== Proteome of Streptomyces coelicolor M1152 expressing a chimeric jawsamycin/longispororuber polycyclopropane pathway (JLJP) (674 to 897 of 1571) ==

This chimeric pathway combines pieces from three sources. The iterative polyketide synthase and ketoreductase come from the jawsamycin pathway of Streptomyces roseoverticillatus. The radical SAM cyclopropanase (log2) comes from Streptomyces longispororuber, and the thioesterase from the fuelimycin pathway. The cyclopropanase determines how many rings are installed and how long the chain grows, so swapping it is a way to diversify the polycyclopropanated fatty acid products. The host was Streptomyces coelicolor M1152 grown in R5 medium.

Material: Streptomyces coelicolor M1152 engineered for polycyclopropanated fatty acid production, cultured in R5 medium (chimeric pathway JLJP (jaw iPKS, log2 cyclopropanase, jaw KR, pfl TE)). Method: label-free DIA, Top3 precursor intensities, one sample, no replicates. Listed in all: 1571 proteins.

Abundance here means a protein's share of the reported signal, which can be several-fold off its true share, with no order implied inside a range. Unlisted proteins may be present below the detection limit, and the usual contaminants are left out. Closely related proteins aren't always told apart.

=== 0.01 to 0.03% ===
* ackA, Acetate kinase
* add2, Adenosine deaminase 2
* alc, Probable allantoicase
* argD, Acetylornithine aminotransferase
* cpdA, 3',5'-cyclic adenosine monophosphate phosphodiesterase CpdA
* cutR, Transcriptional regulatory protein CutR
* cysS, Cysteine--tRNA ligase
* ddl, D-alanine--D-alanine ligase
* der
* dnaA, Chromosomal replication initiator protein DnaA
* dxs2, 1-deoxy-D-xylulose-5-phosphate synthase 2
* efp, Elongation factor P
* fbiC, FO synthase
* fumC, Fumarate hydratase class II
* hemA, Glutamyl-tRNA reductase
* hisG, ATP phosphoribosyltransferase
* hisN, Histidinol-phosphatase
* leuA, 2-isopropylmalate synthase
* lgt1, Prolipoprotein diacylglyceryl transferase 1
* lysA, Diaminopimelate decarboxylase
* map, Methionine aminopeptidase
* metE, 5-methyltetrahydropteroyltriglutamate--homocysteine methyltransferase
* miaB, tRNA-2-methylthio-N(6)-dimethylallyladenosine synthase
* mnmA, tRNA-specific 2-thiouridylase MnmA
* mqnA, Chorismate dehydratase
* murD, UDP-N-acetylmuramoylalanine--D-glutamate ligase
* murE, UDP-N-acetylmuramoyl-L-alanyl-D-glutamate--2,6-diaminopimelate ligase
* nadB, L-aspartate oxidase
* nuoG, NADH-quinone oxidoreductase subunit G
* nusB, N utilization substance protein B homolog
* pfkA2, ATP-dependent 6-phosphofructokinase 2
* priA, Phosphoribosyl isomerase A
* pth, Peptidyl-tRNA hydrolase
* pup, Prokaryotic ubiquitin-like protein Pup
* pyrR, Bifunctional protein PyrR
* rbfA, Ribosome-binding factor A
* rph, Ribonuclease PH
* SCO0168, Possible regulator protein
* SCO0179, Putative zinc-containing dehydrogenase
* SCO0259, Putative alcohol dehydrogenase (Zinc-binding)
* SCO0260, Uncharacterized protein
* SCO0277, Uncharacterized protein
* SCO0383, Uncharacterized protein
* SCO0392, Putative methyltransferase
* SCO0486, Putative monooxygenase
* SCO0682, Uncharacterized protein
* SCO0797, Putative integral membrane protein
* SCO0804, Uncharacterized protein
* SCO0929, Uncharacterized protein
* SCO0975, 6-phosphogluconate dehydrogenase, decarboxylating
* SCO1088, Putative oxidoreductase
* SCO1109, Putative oxidoreductase
* SCO1113, Uncharacterized protein
* SCO1132, Putative oxidoreductase
* SCO1152, Putative helicase
* SCO1155, Uncharacterized protein
* SCO1183, Uncharacterized protein
* SCO1213, Uncharacterized protein
* SCO1291, Uncharacterized protein
* SCO1366, Uncharacterized protein
* SCO1401, Uncharacterized protein
* SCO1405, Putative heat shock protein (Hsp90-family)
* SCO1521, Probable transcriptional regulatory protein SCO1521
* SCO1546, Putative aminotransferase
* SCO1639, Peptidyl-prolyl cis-trans isomerase
* SCO1661, Putative glycerol-3-phosphate dehydrogenase
* SCO1666, Putative phosphatase
* SCO1699, Putative transcriptional regulator
* SCO1700, Putative membrane protein
* SCO1750, Putative acyl CoA dehydrogenase
* SCO1768, Pseudouridine synthase
* SCO1788, Uncharacterized protein
* SCO1794, UPF0098 protein SCO1794
* SCO1816, Uncharacterized protein
* SCO1840, Putative ABC transporter ATP binding protein
* SCO1898, Putative substrate binding protein
* SCO1905, Uncharacterized protein
* SCO1907, Uncharacterized protein
* SCO2004, Putative formate dehydrogenase
* SCO2043, Putative anthranilate synthase component I
* SCO2080, Uncharacterized protein
* SCO2088, UDP-N-acetylmuramoyl-tripeptide--D-alanyl-D-alanine ligase
* SCO2097, Putative membrane protein
* SCO2164, Putative integral membrane efflux protein
* SCO2168, Uncharacterized protein
* SCO2225, Putative isomerase
* SCO2330, Putative isochorismatase
* SCO2363, Putative ATP/GTP-binding protein
* SCO2366, Putative integral membrane protein
* SCO2367, Uncharacterized protein
* SCO2387, Malonyl CoA-acyl carrier protein transacylase
* SCO2397, Putative oxidoreductase
* SCO2438, Putative secreted protein
* SCO2462, Putative sugar kinase
* SCO2464, Putative ABC transporter
* SCO2469, DnaG gene and flanking genes
* SCO2508, Putative metal uptake regulation protein
* SCO2548, Putative Hit-family protein
* SCO2589, Putative glycosyl transferase
* SCO2606, Uncharacterized protein
* SCO2627, Putative sugar-phosphate isomerase
* SCO2771, Uncharacterized phosphatase SCO2771
* SCO2774, Acyl-CoA dehydrogenase
* SCO2830, Probable amino acid ABC transporter protein, integral membrane component
* SCO2900, Putative membrane protein
* SCO2901, Uncharacterized protein
* SCO2917, Nicotinate phosphoribosyltransferase
* SCO2925, Putative oxidoreductase subunit
* SCO2969, Cell division ATP-binding protein
* SCO2978, Putative secreted protein
* SCO3000, Putative phosphatase
* SCO3006, Putative acetyltransferase
* SCO3009, Uncharacterized protein
* SCO3026, Uncharacterized protein
* SCO3059, N5-carboxyaminoimidazole ribonucleotide mutase
* SCO3063, Putative two-component system reponse regulator
* SCO3079, Putative thiolase
* SCO3093, Putative hydrolase
* SCO3182, UTP--glucose-1-phosphate uridylyltransferase
* SCO3184, Putative penicillin acylase (EC 3.5.1.11)
* SCO3261, Putative ATP-binding protein
* SCO3299, Uncharacterized protein
* SCO3366, Putative exporter
* SCO3405, Putative hypoxanthine phosphoribosyltransferase
* SCO3407, Uncharacterized protein
* SCO3565, Putative integral membrane transport protein
* SCO3581, Uncharacterized protein
* SCO3617, Uncharacterized protein
* SCO3658, Putative aspartate aminotransferase
* SCO3748, Cold shock protein
* SCO3844, Putative secreted protein
* SCO3857, Putative regulatory protein
* SCO3913, Uncharacterized protein
* SCO3917, Uncharacterized protein
* SCO3950, Uncharacterized protein
* SCO3951, Uncharacterized protein
* SCO4013, Putative secreted penicillin-binding protein
* SCO4026, Putative ATP binding protein
* SCO4043, Uncharacterized protein
* SCO4067, DNA polymerase III subunit gamma
* SCO4230, Putative response regulator
* SCO4242, Putative membrane protein
* SCO4251, Putative secreted protein
* SCO4294, Uncharacterized protein
* SCO4311, Uncharacterized protein
* SCO4314, Uncharacterized protein
* SCO4331, Uncharacterized protein
* SCO4364, Uncharacterized protein
* SCO4371, Uncharacterized protein
* SCO4441, Putative DNA-binding protein
* SCO4444, Glutathione peroxidase
* SCO4470, Putative phosphoglycerate mutase
* SCO4471, Putative secreted protein
* SCO4488, Putative serine/threonine protein kinase
* SCO4577, Putative helicase
* SCO4580, Putative fumarylacetoacetase
* SCO4687, Uncharacterized protein
* SCO4775, Serine/threonine protein kinase
* SCO4792, Putative two-component system DNA-binding response regulator
* SCO4857, Putative succinate dehydrogenase membrane subunit
* SCO4869, Methylmalonyl CoA mutase
* SCO4886, Putative sugar ABC transporter ATP-binding protein
* SCO4917, Purine nucleoside phosphorylase
* SCO4975, Uncharacterized protein
* SCO4981, Putative bifunctional protein
* SCO5122, Putative peptidase
* SCO5128, Putative membrane protein
* SCO5152, Putative ATP-binding protein
* SCO5167, Uncharacterized protein
* SCO5186, Uncharacterized protein
* SCO5196, Uncharacterized protein
* SCO5197, Uncharacterized protein
* SCO5259, Permease
* SCO5331, Putative DNA methylase
* SCO5332, Uncharacterized protein
* SCO5397, Large Ala/Glu-rich protein
* SCO5400, Putative transport system kinase
* SCO5405, Putative transcriptional regulator
* SCO5450, Putative ABC transporter
* SCO5458, Putative lipoprotein
* SCO5513, Acetolactate synthase small subunit
* SCO5543, Uncharacterized protein
* SCO5551, Uncharacterized protein
* SCO5570, Uncharacterized protein
* SCO5655, Putative aminotransferase
* SCO5672, Uncharacterized protein
* SCO5717, Uncharacterized protein
* SCO5725, Uncharacterized protein
* SCO5738, Uncharacterized zinc protease SCO5738
* SCO5748, Histidine kinase
* SCO5749, Two-component regulator
* SCO5774, Glutamate permease
* SCO5875, Putative potassium uptake protein
* SCO6011, Probable ABC-type transmembrane transport protein
* SCO6070, Putative secreted solute binding protein
* SCO6090, Putative antibiotic resistance macrolide glycosyltransferase
* SCO6103, Putative acetyltransferase
* SCO6122, Putative membrane protein
* SCO6196, Putative long-chain-fatty-acid-CoA ligase
* SCO6225, Putative secreted protein
* SCO6455, Putative ABC transporter ATP-binding protein
* SCO6466, Putative transferase
* SCO6487, Putative aminoacylase
* SCO6512, ABC transporter ATP-binding protein
* SCO6637, Uncharacterized protein
* SCO6644, Putative solute-binding lipoprotein
* SCO6672, Uncharacterized protein
* SCO6740, Putative D-amino acid oxidase
* SCO6745, Uncharacterized protein
* SCO6752, Putative integral membrane transferase
* SCO6755, Putative transferase
* SCO6756, Putative glycosyltransferase
* SCO7013, Putative sugar-binding lipoprotein
* SCO7223, Putative monooxygenase
* SCO7443, Phosphoglucomutase
* SCO7463, Putative sensor histidine kinase
* SCO7466, Putative ATP/GTP-binding protein
* SCO7653, Hypothetical fusion protein
* secF, Protein translocase subunit SecF
* sepF2, Cell division protein SepF 2
* tesB, Acyl-CoA thioesterase II
* thyX, Thymidylate synthase ThyX
* trkA, Trk system potassium uptake protein TrkA
* whiA, Sporulation transcription regulator WhiA